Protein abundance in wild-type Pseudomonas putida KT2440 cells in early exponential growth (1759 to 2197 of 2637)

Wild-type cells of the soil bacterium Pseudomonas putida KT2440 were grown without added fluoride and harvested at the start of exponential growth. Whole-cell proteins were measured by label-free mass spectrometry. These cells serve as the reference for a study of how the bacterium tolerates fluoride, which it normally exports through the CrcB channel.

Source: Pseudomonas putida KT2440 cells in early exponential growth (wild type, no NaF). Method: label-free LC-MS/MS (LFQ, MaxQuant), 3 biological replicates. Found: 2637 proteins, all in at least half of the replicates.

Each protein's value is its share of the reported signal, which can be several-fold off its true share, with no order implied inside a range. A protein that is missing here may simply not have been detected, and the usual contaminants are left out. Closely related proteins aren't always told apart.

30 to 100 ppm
Alginate biosynthesis protein Alg44 (alg44); Broad specificity amino-acid racemase (alr); 1,6-anhydro-N-acetylmuramyl-L-alanine amidase (amiD); Shikimate kinase (aroK); tRNA 5-carboxymethoxyuridine methyltransferase (cmoM); Dephospho-CoA kinase (coaE); Precorrin-2 C(20)-methyltransferase (cobI); Aerobic cobaltochelatase subunit CobN (cobN).
Nicotinate-nucleotide--dimethylbenzimidazole phosphoribosyltransferase (cobT); NADPH-dependent curcumin/dihydrocurcumin reductase (curA); Two component heavy metal response regulator (czcR-I); C4-dicarboxylate transport protein (dctA); C4-dicarboxylate transport transcriptional regulatory protein (dctD-I); C4-dicarboxylate transport transcriptional regulatory protein (dctD-II); Putative cell division protein (dedD); ATP-dependent DNA helicase DinG (dinG).
DnaJ-like protein DjlA (djlA); Dipeptide ABC transporter, binding subunit (dppF); Protein-tyrosine-phosphatase (etp); Biopolymer transport protein ExbD (exbD); 2,4-dienoyl-CoA reductase (fadH); Flagellar basal-body rod protein FlgF (flgF); Flagellar L-ring protein (flgH); Flagellar P-ring protein (flgI).
Flagellum-specific ATP synthase (fliI); Dihydrofolate reductase / dihydromonapterin reductase (folM); DNA translocase FtsK (ftsK); UDP-glucose 4-epimerase (galE); Glutamate dehydrogenase (gdhA); Bifunctional uridylyltransferase/uridylyl-removing enzyme (glnD); DNA-binding transcriptional regulator NtrC (glnG); Protein GstA (gstA).
Regulator of DnaA that prevents premature reinitiation of DNA replication (hda); Glutamyl-tRNA reductase (hemA); Coproporphyrinogen-III oxidase (hemN); DNA polymerase III subunit delta (holB); Histidine utilization repressor (hutC); 4-diphosphocytidyl-2-C-methyl-D-erythritol kinase (ispE); D-lactate dehydrogenase (ldhA); Signal peptidase I (lepB).
UDP-2,3-diacylglucosamine hydrolase (lpxH); dTTP/UTP pyrophosphatase (maf-1); 7-methyl-GTP pyrophosphatase (maf-2); Methyl-accepting chemotaxis protein McpA (mcpA); Methyl-accepting chemotaxis protein McpG (mcpG); Multidrug efflux transport system-putative membrane fusion protein (mdtA); HTH-type transcriptional regulator MetR (metR-I); Probable septum site-determining protein MinC (minC).
Membrane-bound lytic murein transglycosylase D (mltD); Penicillin-binding protein 1A (mrcA); Penicillin-binding protein 1B (mrcB); ATP-dependent lipid A-core flippase (msbA); Glutamate racemase (murI); Adenine DNA glycosylase (mutY); Na(+)/H(+) antiporter NhaA 2 (nhaA2); Transcriptional repressor NrdR (nrdR).
Endonuclease III (nth); Outer-membrane porin D (opdN); Enoyl-CoA hydratase-isomerase (paaF); DNA-binding transcriptional repressor PaaX(Phenylacetyl-CoA) (paaX); Periplasmic murein D-alanyl-D-alanine endopeptidase (pbpG); Pyridoxal kinase PdxY (pdxY); Poly(3-hydroxyalkanoate) polymerase 2 (phaC-II); Phosphate regulon transcriptional regulatory protein PhoB (phoB).
Phosphate-specific transport system accessory protein PhoU (phoU); Phosphate acyltransferase (plsX); Putrescine-binding periplasmic protein (potF-II); Putrescine-binding periplasmic protein (potF-IV); L-alpha-hydroxyglutaric acid gamma-lactonase (ppgL); Peptidyl-prolyl cis-trans isomerase C (Rotamase C) (ppiC-I); Uncharacterized protein (PP_0023); Putative alkanal monooxygenase (PP_0088).
GGDEF domain protein (PP_0165); Putative transcriptional factor-related protein (PP_0173); Putative efflux pump (PP_0178); Response regulator (PP_0215); 4HBT domain-containing protein (PP_0244); Electron transfer flavoprotein, alpha subunit (PP_0312); Putative electron transfer flavoprotein beta subunit (PP_0313); Putative Heptose kinase WapQ (PP_0346).
Serine/threonine protein kinase (PP_0347); Outer membrane ferrichrome-iron receptor (PP_0350); Hydrolase or acyltransferase (PP_0408); Transcriptional regulator, GntR family (PP_0486); PBPb domain-containing protein (PP_0521); Thiolase family protein (PP_0582); DUF4276 family protein (PP_0639); Renalase (PP_0742).
Response regulator/TPR domain protein (PP_0768); Sensor histidine kinase (PP_0769); Membrane fusion protein (MFP) family protein (PP_0803); YceI domain-containing protein (PP_0891); DUF1513 domain-containing protein (PP_0908); Putative 3-beta hydroxysteroid dehydrogenase/isomerase family protein (PP_0918); Transcriptional regulator, ArsR family (PP_0921); Acyl-CoA dehydrogenase (PP_0925).
Putative Glutamate synthase, large subunit (PP_1060); Outer membrane protein, OmpA family (PP_1087); AotO-related protein (PP_1104); UPF0225 protein PP_1119 (PP_1119); Putative lipoprotein (PP_1153); Putative acyl-CoA thioesterase (PP_1218); Putative HtrA suppressor protein sohA (PP_1268); Hydrolase_4 domain-containing protein (PP_1310).
DUF721 domain-containing protein (PP_1344); Small-conductance mechanosensitive channel (PP_1353); DUF4917 domain-containing protein (PP_1406); HDOD domain-containing protein (PP_1422); Long-chain acyl-CoA thioester hydrolase family protein (PP_1466); CAIB/BAIF family protein (PP_1475); Putative Lipoprotein (PP_1498); Putative Carboxyvinyl-carboxyphosphonate phosphorylmutase (PP_1510).
RND efflux transporter (PP_1517); Metallopeptidase, M23B subfamily (PP_1622); META domain-containing protein (PP_1647); Serine/threonine protein kinase (PP_1738); GNAT family acetyltransferase (PP_1749); DSBA domain-containing protein (PP_1759); Outer membrane efflux protein (PP_1798); Uncharacterized protein (PP_1834).
Uncharacterized protein (PP_1835); Sulfatase domain-containing protein (PP_1838); Spermidine synthase (PP_1867); Uncharacterized protein (PP_1878); Uncharacterized protein (PP_1879); Hydrolase, haloacid dehalogenase-like family (PP_1907); DUF2726 domain-containing protein (PP_1922); Putative Arsenical resistance protein ArsH (PP_1927).
Uncharacterized protein (PP_1958); DUF1285 domain-containing protein (PP_1971); Acyl-CoA thioesterase (PP_1980); Methlytransferase, UbiE/COQ5 family (PP_1987); Putative Lipoprotein (PP_2020); DUF7939 domain-containing protein (PP_2027); UPF0337 protein PP_2059 (PP_2059); Putative CheV-like chemotaxis protein (PP_2128).
MOSC domain-containing protein (PP_2129); PasA protein (PP_2140); PilZ domain-containing protein (PP_2164); Response regulator (PP_2165); Transcriptional regulator, Cro/CI family (PP_2181); Metal-binding protein (PP_2203); DNA repair ATPase (PP_2298); 2-dehydropantoate 2-reductase (PP_2325).
PepSY domain-containing protein (PP_2345); Putative Phytochrome family protein (PP_2356); Putative chaperone protein (PP_2361); Uncharacterized protein (PP_2461); GAF domain/GGDEF domain protein (PP_2505); Gly-zipper_YMGG domain-containing protein (PP_2575); Transcriptional regulator, IclR family (PP_2601); Putative Sensory box protein (PP_2739).
Universal stress protein family (PP_2745); Transcriptional regulator, TetR family (PP_2806); Site-specific recombinase, phage integrase family (PP_2841); Acetyltransferase, GNAT family (PP_2891); Translocation and assembly module TamB C-terminal domain-containing protein (PP_2893); Putative Cytochrome c551 peroxidase (PP_2943); Histidine kinase (PP_2944); Nuclear transport factor 2 family protein (PP_2950).
HTH hxlR-type domain-containing protein (PP_2987); DUF3455 domain-containing protein (PP_3007); Lipoprotein (PP_3008); Putative transcriptional repressor, CI/C2 family (PP_3033); YbhB/YbcL family Raf kinase inhibitor-like protein (PP_3081); Phage_base_V domain-containing protein (PP_3106); Rhs-related protein (PP_3108); Putative transcriptional regulator (Cro/CI family) (PP_3125).
Putative Exopolysaccharide transport protein (PP_3127); Putative Oxidoreductase (PP_3133); Glycosyl transferase, group 1 family protein (PP_3139); Uncharacterized protein (PP_3150); Universal stress protein family (PP_3156); Putative Nucleosidase (PP_3254); Metallo-beta-lactamase family protein (PP_3291); Putative Hydroxycinnamic acid degradation regulator (PP_3359).
Uncharacterized protein (PP_3441); Transcriptional regulator, TetR family (PP_3527); SCP domain-containing protein (PP_3563); RND efflux transporter, outer membrane protein (PP_3582); Transcriptional regulator, GntR family (PP_3603); L-sorbosone dehydrogenase (PP_3613); Putative Monooxygenase subunit (PP_3644); Putative shikimate 5-dehydrogenase (PP_3768).
Putative Cation ABC transporter, ATP-binding protein (PP_3802); Type II toxin-antitoxin system HicB family antitoxin (PP_3899); Methyltransferase type 12 (PP_3927); Putative enzyme of the glyoxalase family (PP_4040); Knr4/Smi1-like domain-containing protein (PP_4094); 4HBT domain-containing protein (PP_4105); Putative Outer membrane siderophore receptor (PP_4137); Excisionase domain protein (PP_4151).
DUF4892 domain-containing protein (PP_4163); Histidine kinase (PP_4173); Translation initiation factor 2 (PP_4196); PBPb domain-containing protein (PP_4200); Cytochrome c family protein (PP_4232); Putative Oxidoreductase, small subunit (PP_4233); Iron-sulfur cluster-binding protein (PP_4259); Methyltrans_SAM domain-containing protein (PP_4306).
CENP-V/GFA domain-containing protein (PP_4314); HPt domain-containing protein (PP_4362); Sensor histidine kinase/response regulator (PP_4363); Transcriptional regulator, GntR family (PP_4429); Putative Xaa-Pro aminopeptidase (PP_4432); Transcriptional regulator, LysR family (PP_4467); DNA-binding response regulator (PP_4503); Transcriptional regulator, MarR family (PP_4515).
Uncharacterized protein (PP_4562); Urea amidolyase-related protein (PP_4575); M61 glycyl aminopeptidase (PP_4586); UPF0260 protein PP_4587 (PP_4587); Transcriptional regulator, LysR family (PP_4601); Transcriptional regulator, AraC family (PP_4602); CDP-diacylglycerol--serine O-phosphatidyltransferase (PP_4677); Histone deacetylase family protein (PP_4764).
DUF2076 domain-containing protein (PP_4770); Osmotically-inducible lipoprotein OsmE (PP_4855); Putative Mannose-6-phosphate isomerase (PP_4860); Putative Lipoprotein (PP_4920); Putative peptidase, TldD/PmbA family (PP_4949); PmbA_TldD_C domain-containing protein (PP_4950); GBBH-like_N domain-containing protein (PP_5002); Sulfur carrier protein ThiS (PP_5105).
Ribosomal RNA small subunit methyltransferase D (PP_5114); NRDE family protein (PP_5144); Transcriptional regulator, AraC family (PP_5245); Lipoprotein (PP_5333); Uncharacterized protein (PP_5463); Uncharacterized protein (PP_5489); Uncharacterized protein (PP_5521); Peptide synthetase (PP_5609).
MAE-28990/MAE-18760-like HEPN domain-containing protein (PP_5620); AAA_27 domain-containing protein (PP_5711); GGACT domain-containing protein (PP_5724); PqqA binding protein 1 (pqqD1); Release factor glutamine methyltransferase (prmC); Phosphate import ATP-binding protein PstB 2 (pstB2); Phosphocarrier protein HPr (ptsH); Phosphotransferase system enzyme IIA, regulation of potassium transport (ptsN).
5-hydroxyisourate hydrolase (pucM); Non-ribosomal peptide synthase (Subunit of ferribactin synthase) (pvdL); Acyl-homoserine lactone acylase PvdQ (pvdQ); DNA repair protein RadA (radA); Replication-associated recombination protein A (rarA); Ribokinase (rbsK); Single-stranded-DNA-specific exonuclease RecJ (recJ); Riboflavin synthase (ribC).
Probable alpha-L-glutamate ligase (rimK); 23S rRNA m1G745 methyltransferase (rlmAA); 23S rRNA (uracil(1939)-C(5))-methyltransferase RlmD (rlmD); Ribosomal RNA large subunit methyltransferase H (rlmH); Endolytic peptidoglycan transglycosylase RlpA (rlpA); Ribonuclease HI (rnhA); Ribonuclease HII (rnhB); Small ribosomal subunit biogenesis GTPase RsgA (rsgA).
Transcriptional regulator of methionine metabolism (sahR); Exonuclease SbcC (sbcC); Nuclease SbcCD subunit D (sbcD); Protein-export membrane protein SecF (secF); Protein-export membrane protein SecG (secG); Phosphohistidine phosphatase SixA (sixA); Polyamine:pyruvate transaminase (spuC-I); Trans-aconitate methyltransferase (tam).
Mg-dependent cytoplasmic DNase / RNase (tatD); Acyl-CoA thioesterase I/protease I/lysophospholipase L1 (tesA); Colicin S4 and filamentous phage transport system (tolA); tRNA (guanine-N(1)-)-methyltransferase (trmD); N-(5'-phosphoribosyl)anthranilate isomerase (trpF); Probable chorismate pyruvate-lyase (ubiC); 2-octaprenyl-6-methoxyphenyl hydroxylase (ubiH); ADP-heptose:LPS heptosyltransferase I (waaC).
Lipopolysaccharide glucosyltransferase I (waaG); Lipopolysaccharide core heptose(I) kinase (waaP); Cys-tRNA(Pro)/Cys-tRNA(Cys) deacylase (ybaK); Allophanate hydrolase subunit (ybgJ); Endolytic murein transglycosylase (yceG); Translation-related factor (yciH); Microcin C transporter-periplasmic binding protein (yejA); Microcin C transporter-ATP binding subunit (yejF).
tRNA-uridine aminocarboxypropyltransferase (yfiP); Putative oxidoreductase with FAD/NAD(P)-binding domain (yhiN); Putative transporter (yjiY); 2-nitropropane dioxygenase (yrpB); Glucose-6-phosphate 1-dehydrogenase (zwfB).

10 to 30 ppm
Leucyl/phenylalanyl-tRNA--protein transferase (aat); Acetate permease (actP-I); Ureidoglycolate lyase (allA); N-acetyl-anhydromuramyl-L-alanine-amidase (ampD); Two component system AtoC DNA-binding transcriptional activator (atoC); Biotin synthase (bioB); Holocytochrome c synthetase (ccmF); Putative methyltransferase Cher3 (cheR3); Cobyric acid synthase (cobQ); Esterified fatty acid cis/trans isomerase (cti); 3(2),5-bisphosphate nucleotidase CysQ (cysQ); C4-dicarboxylate transport transcriptional regulatory protein (dctD-III); Flagellar basal-body rod protein FlgG (flgG); Flagellar hook-associated protein 1 (flgK); Transcription elongation factor GreB (greB); Hmg transcriptional repressor (hmgR).
Isoquinoline 1-oxidoreductase subunit alpha (iorA-II); NADP-specific glutamate dehydrogenase (ldh); High-affinity branched-chain amino acid transport ATP-binding protein (livF-II); LolC (lolC); Lipoprotein releasing system, permease protein (lolE); tRNA dimethylallyltransferase (miaA); tRNA 2-(methylsulfanyl)-N(6)-isopentenyladenosine(37) hydroxylase (miaE); Flagellar motor rotation protein (motA); Antitoxin of the type II toxin-antitoxin MqsRA system and DNA-binding transcriptional repressor (mqsA); Probable nicotinate-nucleotide adenylyltransferase (nadD); ADP-dependent (S)-NAD(P)H-hydrate dehydratase (nnrD); Hydroxydechloroatrazine ethylaminohydrolase (oguA); 4-carboxymuconolactone decarboxylase (pcaC); DNA-binding transcriptional dual regulator, LldR-L-lactate (pdhR); Nicotinate phosphoribosyltransferase (pncB); NMN amidohydrolase (pncC).
DUF883 domain-containing protein (PP_0085); Putative ABC transporter, ATP-binding protein (PP_0141); Putative heme biosynthesis protein (PP_0189); Sensory box protein (PP_0386); Phosphoglycolate phosphatase (PP_0416); Putative enzyme (PP_0565); Putative copper-binding chaperone (PP_0588); Transcriptional regulator, TetR family (PP_0594); Putative Amino acid ABC transporter, periplasmic amino acid-binding protein (PP_0657); Putative membrane protein (PP_0707); SnoaL-like domain-containing protein (PP_0894); YhdP central domain-containing protein (PP_0938); Transcriptional regulator, GntR family (PP_0969); LPS export ABC transporter permease LptG (PP_0983); HTH-type transcriptional regulatory protein TyrR (PP_0997); Sugar ABC transporter ATPase (PP_1030).
SEC-C domain protein (PP_1114); Phosphatidylglycerol lysyltransferase (PP_1202); Methyl-accepting chemotaxis transducer (PP_1488); Pilin assembly protein (PP_1504); RND membrane fusion protein (PP_1516); AMP nucleosidase (PP_1631); Uncharacterized protein (PP_1717); ABC transporter, ATP-binding protein (PP_1760); Membrane fusion protein (MFP) family protein (PP_1797); Methyl-accepting chemotaxis transducer (PP_1819); Putative TonB-dependent ferric siderophore receptor (PP_1847); ExbD/TolR family protein (PP_1899); HTH tetR-type domain-containing protein (PP_1941); Lipoprotein (PP_2003); Metallophos domain-containing protein (PP_2013); DUF3144 domain-containing protein (PP_2053).
DUF1653 domain-containing protein (PP_2138); Helicase SNF2/RAD54 family (PP_2146); Putrescine-binding periplasmic protein (PP_2195); DUF3182 family protein (PP_2237); Uncharacterized protein (PP_2275); Putative Acyl-CoA thioesterase II (PP_2308); Fe-S protein (PP_2340); Putative Type 1 pili subunit CsuA/B protein (PP_2359); Putative cobalamin ABC transporter, periplasmic (PP_2418); SPOR domain-containing protein (PP_2449); Plasmid stabilization protein (PP_2500); Transcriptional regulator, GntR family (PP_2542); DOPA decarboxylase (PP_2552); Acetyltransferase, GNAT family (PP_2743); Translocation and assembly module subunit TamA (PP_2892); Abasic site processing protein (PP_2941).
OmpA domain protein (PP_3090); VirK domain protein (PP_3138); Transcriptional regulator, LysR family (PP_3227); Uncharacterized protein (PP_3292); Transcriptional regulator, tetR family (PP_3300); Response regulator (PP_3364); Transcriptional regulator, LacI family (PP_3415); Glutathione hydrolase proenzyme (PP_3535); Amino-acid ABC transporter, ATP-binding protein (PP_3597); Peptidase C26 (PP_3598); Putative Sulfonate ABC transporter, ATP-binding protein (PP_3637); DUF6602 domain-containing protein (PP_3707); Response regulator (PP_3762); Repressor protein-related protein (PP_3772); Methyltranfer_dom domain-containing protein (PP_3777); Putative transposase (PP_3984).
Sulfurtransferase complex subunit TusB (PP_3995); Putative glycoside hydrolase (PP_4041); Putative Long-chain-fatty-acid-CoA ligase (PP_4063); Transcriptional regulator, Cro/CI family (PP_4068); Uncharacterized protein (PP_4139); TonB-dependent receptor (PP_4171); Transcriptional regulator, GntR family (PP_4277); Amino acid ABC transporter, periplasmic amino acid-binding protein (PP_4428); DUF4297 domain-containing protein (PP_4447); Transcriptional regulator, LysR family (PP_4460); Transcriptional regulator, AraC family (PP_4482); Transcriptional regulator (PP_4528); VWA domain-containing protein (PP_4574); D-isomer specific 2-hydroxyacid dehydrogenase family protein (PP_4589); TfoX_C domain-containing protein (PP_4685); Uncharacterized protein (PP_4738).
Hydrolase, haloacid dehalogenase-like family (PP_4761); Exonuclease (PP_4768); Putative Fis-like DNA-binding protein (PP_4821); Phosphate starvation-inducible protein, PSIF (PP_4851); DUF2867 domain-containing protein (PP_4887); Serine protease, subtilase family (PP_4924); Putative Glycosyl transferase (PP_4938); DUF1090 domain-containing protein (PP_4969); Histidine kinase (PP_4988); Putative pre-16S rRNA nuclease (PP_4996); Divergent polysaccharide deacetylase family protein (PP_5059); Penicillin amidase family protein (PP_5164); EVE domain-containing protein (PP_5205); Transcriptional regulator, LysR family (PP_5259); SCP2 domain-containing protein (PP_5312); LysR family transcriptional regulator (PP_5337).
Uncharacterized protein (PP_5401); Tryptophan synthase subunit beta (PP_5431); PqqA peptide cyclase (pqqE); CDP-diacylglycerol--serine O-phosphatidyltransferase (pssA); HTH-type transcriptional regulator PtxS (ptxS); DNA-binding transcriptional repressor PuuR-putrescine (puuR); 3-dehydroshikimate dehydratase (quiC1); Ribose ABC transporter-ATP-binding subunit (rbsA-I); tRNA 2-selenouridine synthase (selU); Stress response kinase A (srkA); Putative N-methylproline demethylase (stcD); tRNA-specific adenosine deaminase (tadA); L-serine dehydratase (tdcG-II); Protein TonB (tonB); Flavin prenyltransferase UbiX (ubiX); DNA-binding response regulator UhpA (uhpA).
UvrABC system protein B (uvrB); UvrABC system protein C (uvrC); Xanthine dehydrogenase subunit XdhA (xdhA); DNA gyrase inhibitor YacG (yacG); 2-carboxybenzaldehyde reductase (yajO); Putative peptidase (yegQ); Arsenate reductase (yfgD); Purine nucleoside phosphorylase (yfiH); Putative metal-dependent hydrolase (ygjP); Purine nucleotidase (yrfG).